Title: ASB2 – ankyrin repeat and SOCS box containing 2, Sus scrofa

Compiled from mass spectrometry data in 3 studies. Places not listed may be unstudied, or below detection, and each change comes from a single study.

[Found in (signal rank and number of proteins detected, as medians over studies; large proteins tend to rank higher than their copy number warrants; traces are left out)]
  left ventricle  rank 2700 of 5000 (1 study)
  right ventricle  rank 2700 of 5000 (1 study)
  right atrium  rank 3300 of 5200 (1 study)
  left atrium  rank 3400 of 5200 (1 study)

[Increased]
  longissimus dorsi muscle of large-body Lijiang pigs | 6 months vs 0 months old, large-body Lijiang pigs | 13x (n=3)
  longissimus dorsi muscle of small-body Lijiang pigs | 6 months vs 0 months old, small-body Lijiang pigs | 15x (n=3)

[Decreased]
  skeletal muscle (tibialis cranialis) of 3.5-month-old pigs | Duchenne muscular dystrophy model (DMD exon 52 deletion) vs wild type | 1.8x (n=3)